**Escherichia coli Dephospho-CoA kinase (coaE) [P0A6I9]**

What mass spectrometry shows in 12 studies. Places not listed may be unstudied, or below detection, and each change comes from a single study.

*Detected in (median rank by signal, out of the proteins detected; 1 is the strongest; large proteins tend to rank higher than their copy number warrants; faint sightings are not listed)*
- cultured cells [#1400 of 2200 (9 studies, middle half 1100 to 1500)]

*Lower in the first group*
- hfq deletion vs wild type [Escherichia coli K-12 MG1655 cells grown in Gutnick minimal medium and nitrogen-starved for 24 h]: 1.6-fold (n=3)
- evolved K4Me2 vs K4e parental strain [engineered formatotrophic Escherichia coli K4 strains]: 23-fold (n=3)

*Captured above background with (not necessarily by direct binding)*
- PL5 probe enrichment vs DMSO [probe-labelled proteins enriched from live Escherichia coli K12 ΔpdxJ cells]: quantified only in PL5 (n=3)
- PL6 probe enrichment vs DMSO [probe-labelled proteins enriched from live Escherichia coli K12 ΔpdxJ cells]: quantified only in PL6 (n=3)
- PL8 probe enrichment vs DMSO [probe-labelled proteins enriched from live Escherichia coli K12 ΔpdxJ cells]: quantified only in PL8 (n=3)